**ohr (Organic hydroperoxide resistance protein), Pseudomonas aeruginosa**

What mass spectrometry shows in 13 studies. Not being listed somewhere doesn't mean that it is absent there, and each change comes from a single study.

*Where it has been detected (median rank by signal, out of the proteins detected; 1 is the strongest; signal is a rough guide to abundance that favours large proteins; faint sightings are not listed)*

intracellular in epithelial cells (Pseudomonas aeruginosa with Homo sapiens)	rank 1200 of 4200 (1 study)
cultured cells	rank 1000 of 2800 (11 studies, middle half 740 to 1300)
cultured cells (Pseudomonas aeruginosa with Pseudomonas phage phiKZ)	rank 1100 of 3000 (2 studies, 840 to 1400)

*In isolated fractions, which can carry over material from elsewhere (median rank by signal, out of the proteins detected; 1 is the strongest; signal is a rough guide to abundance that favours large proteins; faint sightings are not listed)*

cultured cells, soluble fraction	rank 410 of 2200 (1 study)

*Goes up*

Pseudomonas aeruginosa clinical isolate LESB58 grown in cation-adjusted Mueller-Hinton broth | hydrogen peroxide (2 h) vs untreated 2 h control | 21x (n=4)
Pseudomonas aeruginosa clinical isolate LESB58 grown in cation-adjusted Mueller-Hinton broth | carbenicillin (4 h) vs untreated 4 h control | 4.3x (n=4)
Pseudomonas aeruginosa clinical isolate LESlike1 grown in cation-adjusted Mueller-Hinton broth | hydrogen peroxide (2 h) vs untreated 2 h control | 5.6x (n=4)
Pseudomonas aeruginosa UCBPP-PA14 cells in MOPS minimal medium | nutrient-replete growth vs 48 h nitrogen starvation | 1.6x (n=4)